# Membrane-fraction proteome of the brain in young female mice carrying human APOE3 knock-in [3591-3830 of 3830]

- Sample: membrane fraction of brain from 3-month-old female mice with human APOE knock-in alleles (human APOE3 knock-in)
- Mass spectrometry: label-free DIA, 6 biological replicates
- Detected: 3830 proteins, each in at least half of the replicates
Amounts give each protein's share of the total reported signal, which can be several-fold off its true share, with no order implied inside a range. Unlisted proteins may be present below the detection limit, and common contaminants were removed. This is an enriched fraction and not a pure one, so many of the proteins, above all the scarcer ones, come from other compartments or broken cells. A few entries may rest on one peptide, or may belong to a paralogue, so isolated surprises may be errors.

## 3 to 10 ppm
Aars2 (Alanine--tRNA ligase, mitochondrial) [Q14CH7]; Adck5 (Uncharacterized aarF domain-containing protein kinase 5) [Q80V03]; Afg1l (AFG1-like ATPase) [Q3V384]; Alpl (Alkaline phosphatase, tissue-nonspecific isozyme) [P09242]; Ampd3 (AMP deaminase 3) [O08739]; Anapc7 (Anaphase-promoting complex subunit 7) [Q9WVM3]; Ankh (Mineralization regulator ANKH) [Q9JHZ2]; Arhgap17 (Rho GTPase-activating protein 17) [Q3UIA2]; Arpc1b (Actin-related protein 2/3 complex subunit 1B) [Q9WV32]; Aspscr1 (Tether containing UBX domain for GLUT4) [Q8VBT9]; Atp6v1g3 (V-type proton ATPase subunit G 3) [Q8BMC1]; Atrx (Transcriptional regulator ATRX) [Q61687]; Atxn2l (Ataxin-2-like protein) [Q7TQH0]; Bag4 (BAG family molecular chaperone regulator 4) [Q8CI61]; Blvrb (Flavin reductase (NADPH)) [Q923D2]; Borcs6 (BLOC-1-related complex subunit 6) [Q9D6W8]; Brox (BRO1 domain-containing protein BROX) [Q8K2Q7]; C1ql3 (Complement C1q-like protein 3) [Q9ESN4]; Carmil1 (F-actin-uncapping protein LRRC16A) [Q6EDY6]; Cd63 (CD63 antigen) [P41731]; Cep76 (Centrosomal protein of 76 kDa) [Q0VEJ0]; Cers2 (Ceramide synthase 2) [Q924Z4]; Chm (Rab proteins geranylgeranyltransferase component A 1) [Q9QXG2].
Chordc1 (Cysteine and histidine-rich domain-containing protein 1) [Q9D1P4]; Ckmt2 (Creatine kinase S-type, mitochondrial) [Q6P8J7]; Clgn (Calmegin) [P52194]; Cntn6 (Contactin-6) [Q9JMB8]; Cops7b (COP9 signalosome complex subunit 7b) [Q8BV13]; Cstf1 (Cleavage stimulation factor subunit 1) [Q99LC2]; Cyp20a1 (Cytochrome P450 20A1) [Q8BKE6]; Cyp2d26 (Cytochrome P450 2D26) [Q8CIM7]; Dcun1d3 (DCN1-like protein 3) [Q8K0V2]; Dcx (Neuronal migration protein doublecortin) [O88809]; Dennd1a (DENN domain-containing protein 1A) [Q8K382]; Dgat1 (Diacylglycerol O-acyltransferase 1) [Q9Z2A7]; Dhx36 (ATP-dependent DNA/RNA helicase DHX36) [Q8VHK9]; Dis3l2 (DIS3-like exonuclease 2) [Q8CI75]; Dnajc16 (DnaJ homolog subfamily C member 16) [Q80TN4]; Dnajc8 (DnaJ homolog subfamily C member 8) [Q6NZB0]; Dnmt1 (DNA (cytosine-5)-methyltransferase 1) [P13864]; Dock1 (Dedicator of cytokinesis protein 1) [Q8BUR4]; Dolk (Dolichol kinase) [Q8R2Y3]; Dynll1 (Dynein light chain 1, cytoplasmic) [P63168]; Dynlt1 (Dynein light chain Tctex-type 1) [P51807]; Ecpas (Proteasome adapter and scaffold protein ECM29) [Q6PDI5]; Eif3g (Eukaryotic translation initiation factor 3 subunit G) [Q9Z1D1].
Elp2 (Elongator complex protein 2) [Q91WG4]; Elp4 (Elongator complex protein 4) [Q9ER73]; Eny2 (Transcription and mRNA export factor ENY2) [Q9JIX0]; Erlin1 (Erlin-1) [Q91X78]; Fchsd2 (F-BAR and double SH3 domains protein 2) [Q3USJ8]; Fmo5 (Flavin-containing monooxygenase 5) [P97872]; Gabra2 (Gamma-aminobutyric acid receptor subunit alpha-2) [P26048]; Galnt16 (Polypeptide N-acetylgalactosaminyltransferase 16) [Q9JJ61]; Gfra2 (GDNF family receptor alpha-2) [O08842]; Gga1 (ADP-ribosylation factor-binding protein GGA1) [Q8R0H9]; Ggps1 (Geranylgeranyl pyrophosphate synthase) [Q9WTN0]; Golga5 (Golgin subfamily A member 5) [Q9QYE6]; Gprasp2 (G-protein coupled receptor-associated sorting protein 2) [Q8BUY8]; Grcc10 (Protein C10) [O35127]; Gtf3c4 (General transcription factor 3C polypeptide 4) [Q8BMQ2]; Herc4 (Probable E3 ubiquitin-protein ligase HERC4) [Q6PAV2]; Higd1a (HIG1 domain family member 1A, mitochondrial) [Q9JLR9]; Hsd17b7 (3-keto-steroid reductase/17-beta-hydroxysteroid dehydrogenase 7) [O88736]; Htatsf1 (17S U2 SnRNP complex component HTATSF1) [Q8BGC0]; Ik (Protein Red) [Q9Z1M8]; Irs2 (Insulin receptor substrate 2) [P81122]; Itga1 (Integrin alpha-1) [Q3V3R4]; Jak1 (Tyrosine-protein kinase JAK1) [P52332].
Kank3 (KN motif and ankyrin repeat domain-containing protein 3) [Q9Z1P7]; Katnb1 (Katanin p80 WD40 repeat-containing subunit B1) [Q8BG40]; Kiaa0319 (Dyslexia-associated protein KIAA0319 homolog) [Q5SZV5]; Krtcap2 (Dolichyl-diphosphooligosaccharide--protein glycosyltransferase subunit KCP2) [Q5RL79]; Lamb1 (Laminin subunit beta-1) [P02469]; Lrfn5 (Leucine-rich repeat and fibronectin type-III domain-containing protein 5) [Q8BXA0]; Lrrc8b (Volume-regulated anion channel subunit LRRC8B) [Q5DU41]; Lrtm2 (Leucine-rich repeat and transmembrane domain-containing protein 2) [Q8BGX3]; Lyrm7 (Complex III assembly factor LYRM7) [Q9DA03]; Lysmd1 (LysM and putative peptidoglycan-binding domain-containing protein 1) [Q9D0E3]; Maea (E3 ubiquitin-protein transferase MAEA) [Q4VC33]; Map2k6 (Dual specificity mitogen-activated protein kinase kinase 6) [P70236]; Map4k5 (Mitogen-activated protein kinase kinase kinase kinase 5) [Q8BPM2]; Map9 (Microtubule-associated protein 9) [Q3TRR0]; Marcksl1 (MARCKS-related protein) [P28667]; Mb21d2 (Nucleotidyltransferase MB21D2) [Q8C525]; Mdga1 (MAM domain-containing glycosylphosphatidylinositol anchor protein 1) [Q0PMG2]; Mdp1 (Magnesium-dependent phosphatase 1) [Q9D967]; Mesd (LRP chaperone MESD) [Q9ERE7]; Mfap1a (Microfibrillar-associated protein 1A) [C0HKD8]; Mia2 (Melanoma inhibitory activity protein 2) [Q91ZV0]; Mindy2 (Ubiquitin carboxyl-terminal hydrolase MINDY-2) [Q6PDI6]; Mix23 (Protein MIX23) [Q8R3Q6].
Mrpl27 (Large ribosomal subunit protein bL27m) [Q99N92]; Mrps2 (Small ribosomal subunit protein uS2m) [Q924T2]; Mrps31 (Small ribosomal subunit protein mS31) [Q61733]; Mta2 (Metastasis-associated protein MTA2) [Q9R190]; Mtm1 (Myotubularin) [Q9Z2C5]; Mtmr7 (Phosphatidylinositol-3-phosphate phosphatase MTMR7) [Q9Z2C9]; Mtss1 (Protein MTSS 1) [Q8R1S4]; Naga (Alpha-N-acetylgalactosaminidase) [Q9QWR8]; Nfia (Nuclear factor 1 A-type) [Q02780]; Nisch (Nischarin) [Q80TM9]; Npdc1 (Neural proliferation differentiation and control protein 1) [Q64322]; Nrp2 (Neuropilin-2) [O35375]; Nt5c2 (Cytosolic purine 5'-nucleotidase) [Q3V1L4]; Nucks1 (Nuclear ubiquitous casein and cyclin-dependent kinase substrate 1) [Q80XU3]; Nup160 (Nuclear pore complex protein Nup160) [Q9Z0W3]; Nup188 (Nucleoporin NUP188) [Q6ZQH8]; Ogfrl1 (Opioid growth factor receptor-like protein 1) [Q8VE52]; Oplah (5-oxoprolinase) [Q8K010]; P33monox (Putative monooxygenase p33MONOX) [Q9DBN4]; Palm3 (Paralemmin-3) [A2TJV2]; Pars2 (Probable proline--tRNA ligase, mitochondrial) [Q8CFI5]; Pde8a (High affinity cAMP-specific and IBMX-insensitive 3',5'-cyclic phosphodiesterase 8A) [O88502]; Pin4 (Peptidyl-prolyl cis-trans isomerase NIMA-interacting 4) [Q9CWW6].
Plcd1 (1-phosphatidylinositol 4,5-bisphosphate phosphodiesterase delta-1) [Q8R3B1]; Pnp (Purine nucleoside phosphorylase) [P23492]; Ppp1r11 (E3 ubiquitin-protein ligase PPP1R11) [Q8K1L5]; Ppp1r3f (Protein phosphatase 1 regulatory subunit 3F) [Q9JIG4]; Prelid3a (PRELI domain containing protein 3A) [Q8VE85]; Prepl (Prolyl endopeptidase-like) [Q8C167]; Prkab2 (5'-AMP-activated protein kinase subunit beta-2) [Q6PAM0]; Prl (Prolactin) [P06879]; Prpf4 (U4/U6 small nuclear ribonucleoprotein Prp4) [Q9DAW6]; Psmf1 (Proteasome inhibitor PI31 subunit) [Q8BHL8]; Ptgfrn (Prostaglandin F2 receptor negative regulator) [Q9WV91]; Ptgs1 (Prostaglandin G/H synthase 1) [P22437]; Ptpn2 (Tyrosine-protein phosphatase non-receptor type 2) [Q06180]; Pxmp2 (Peroxisomal membrane protein 2) [P42925]; Q80X32 (UPF0461 protein C5orf24 homolog); Ranbp3 (Ran-binding protein 3) [Q9CT10]; Rassf8 (Ras association domain-containing protein 8) [Q8CJ96]; Rbck1 (RanBP-type and C3HC4-type zinc finger-containing protein 1) [Q9WUB0]; Rbm26 (RNA-binding protein 26) [Q6NZN0]; Rimoc1 (RAB7A-interacting MON1-CCZ1 complex subunit 1) [Q8BR90]; Rps6ka5 (Ribosomal protein S6 kinase alpha-5) [Q8C050]; Rtn4r (Reticulon-4 receptor) [Q99PI8]; S100a11 (Protein S100-A11) [P50543].
Scaf8 (SR-related and CTD-associated factor 8) [Q6DID3]; Sema4b (Semaphorin-4B) [Q62179]; Septin10 (Septin-10) [Q8C650]; Sez6 (Seizure protein 6) [Q7TSK2]; Sh3bp1 (SH3 domain-binding protein 1) [P55194]; Skic8 (Superkiller complex protein 8) [Q9ERF3]; Slc29a2 (Equilibrative nucleoside transporter 2) [Q61672]; Slc35f3 (Solute carrier family 35 member F3) [Q1LZI2]; Slc6a2 (Sodium-dependent noradrenaline transporter) [O55192]; Smndc1 (Survival of motor neuron-related-splicing factor 30) [Q8BGT7]; Snx9 (Sorting nexin-9) [Q91VH2]; Spred1 (Sprouty-related, EVH1 domain-containing protein 1) [Q924S8]; Srpk1 (SRSF protein kinase 1) [O70551]; Stat3 (Signal transducer and activator of transcription 3) [P42227]; Stmn3 (Stathmin-3) [O70166]; Stom (Stomatin) [P54116]; Stx5 (Syntaxin-5) [Q8K1E0]; Susd2 (Sushi domain-containing protein 2) [Q9DBX3]; Tbc1d15 (TBC1 domain family member 15) [Q9CXF4]; Tigar (Fructose-2,6-bisphosphatase TIGAR) [Q8BZA9]; Tmcc3 (Transmembrane and coiled-coil domain protein 3) [Q8R310]; Tmem132e (Transmembrane protein 132E) [Q6IEE6]; Tmem9b (Transmembrane protein 9B) [Q9JJR8].
Tprn (Taperin) [A2AI08]; Trir (Telomerase RNA component interacting RNase) [Q9D735]; Ttbk1 (Tau-tubulin kinase 1) [Q6PCN3]; Ttc9 (Tetratricopeptide repeat protein 9A) [Q3V038]; Ube4a (Ubiquitin conjugation factor E4 A) [E9Q735]; Ulk2 (Serine/threonine-protein kinase ULK2) [Q9QY01]; Usp24 (Ubiquitin carboxyl-terminal hydrolase 24) [B1AY13]; Usp8 (Ubiquitin carboxyl-terminal hydrolase 8) [Q80U87]; Vezt (Vezatin) [Q3ZK22]; Vps8 (Vacuolar protein sorting-associated protein 8 homolog) [Q0P5W1]; Vtn (Vitronectin) [P29788]; Wars2 (Tryptophan--tRNA ligase, mitochondrial) [Q9CYK1]; Washc2 (WASH complex subunit 2) [Q6PGL7]; Wdr77 (Methylosome protein WDR77) [Q99J09]; Ythdf1 (YTH domain-containing family protein 1) [P59326]; Ythdf3 (YTH domain-containing family protein 3) [Q8BYK6]; Zc3h14 (Zinc finger CCCH domain-containing protein 14) [Q8BJ05]; Zer1 (Protein zer-1 homolog) [Q80ZJ6]; Zyx (Zyxin) [Q62523].

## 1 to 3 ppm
Akr1e2 (1,5-anhydro-D-fructose reductase) [Q9DCT1]; Arrb2 (Beta-arrestin-2) [Q91YI4]; Asphd1 (Aspartate beta-hydroxylase domain-containing protein 1) [Q2TA57]; Bag1 (BAG family molecular chaperone regulator 1) [Q60739]; Bcap29 (B-cell receptor-associated protein 29) [Q61334]; Bcl7a (B-cell CLL/lymphoma 7 protein family member A) [Q9CXE2]; C2cd2 (C2 domain-containing protein 2) [E9Q3C1]; Cbr2 (Carbonyl reductase [NADPH] 2) [P08074]; Cdc16 (Cell division cycle protein 16 homolog) [Q8R349]; Cnot11 (CCR4-NOT transcription complex subunit 11) [Q9CWN7]; Cux1 (Homeobox protein cut-like 1) [P53564]; Dab1 (Disabled homolog 1) [P97318]; Diaph1 (Protein diaphanous homolog 1) [O08808]; Dpy30 (Protein dpy-30 homolog) [Q99LT0]; Epha7 (Ephrin type-A receptor 7) [Q61772]; Fam174a (Membrane protein FAM174A) [Q9D3L0]; Fam210b (Protein FAM210B, mitochondrial) [Q9D8B6]; Far1 (Fatty acyl-CoA reductase 1) [Q922J9]; Fga (Fibrinogen alpha chain) [E9PV24]; Fgf13 (Fibroblast growth factor 13) [P70377].
Fhip1b (FHF complex subunit HOOK-interacting protein 1B) [Q3U2I3]; Gnpat (Dihydroxyacetone phosphate acyltransferase) [P98192]; Gprasp1 (G-protein coupled receptor-associated sorting protein 1) [Q5U4C1]; Gtf2f1 (General transcription factor IIF subunit 1) [Q3THK3]; Higd2a (HIG1 domain family member 2A) [Q9CQJ1]; Igsf1 (Immunoglobulin superfamily member 1) [Q7TQA1]; Map3k4 (Mitogen-activated protein kinase kinase kinase 4) [O08648]; Mtmr9 (Myotubularin-related protein 9) [Q9Z2D0]; Mxra7 (Matrix-remodeling-associated protein 7) [Q9CZH7]; Mzt2 (Mitotic-spindle organizing protein 2) [Q9CQ25]; Ninj1 (Ninjurin-1) [O70131]; Nxn (Nucleoredoxin) [P97346]; P2rx7 (P2X purinoceptor 7) [Q9Z1M0]; Pcnp (PEST proteolytic signal-containing nuclear protein) [Q6P8I4]; Pde12 (2',5'-phosphodiesterase 12) [Q3TIU4]; Pex16 (Peroxisomal membrane protein PEX16) [Q91XC9]; Pex3 (Peroxisomal biogenesis factor 3) [Q9QXY9]; Pitpnb (Phosphatidylinositol transfer protein beta isoform) [P53811]; Pld1 (Phospholipase D1) [Q9Z280]; Polrmt (DNA-directed RNA polymerase, mitochondrial) [Q8BKF1].
Ranbp6 (Ran-binding protein 6) [Q8BIV3]; Ripor1 (Rho family-interacting cell polarization regulator 1) [Q68FE6]; Rnf157 (E3 ubiquitin ligase Rnf157) [Q3TEL6]; Scyl1 (N-terminal kinase-like protein) [Q9EQC5]; Sec14l1 (SEC14-like protein 1) [A8Y5H7]; Sidt1 (SID1 transmembrane family member 1) [Q6AXF6]; Slc18a3 (Vesicular acetylcholine transporter) [O35304]; Slc8a3 (Sodium/calcium exchanger 3) [S4R2P9]; Slirp (SRA stem-loop-interacting RNA-binding protein, mitochondrial) [Q9D8T7]; Spry2 (Protein sprouty homolog 2) [Q9QXV8]; Tbc1d17 (TBC1 domain family member 17) [Q8BYH7]; Th (Tyrosine 3-monooxygenase) [P24529]; Trmu (Mitochondrial tRNA-specific 2-thiouridylase 1) [Q9DAT5]; Unc80 (Protein unc-80 homolog) [Q8BLN6]; Ybx3 (Y-box-binding protein 3) [Q9JKB3].

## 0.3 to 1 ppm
Gfpt2 (Glutamine--fructose-6-phosphate aminotransferase [isomerizing] 2) [Q9Z2Z9]; Nr3c1 (Glucocorticoid receptor) [P06537]; Serpina1a (Alpha-1-antitrypsin 1-1) [P07758]; Smap (Small acidic protein) [Q9R0P4]; Ube3b (Ubiquitin-protein ligase E3B) [Q9ES34].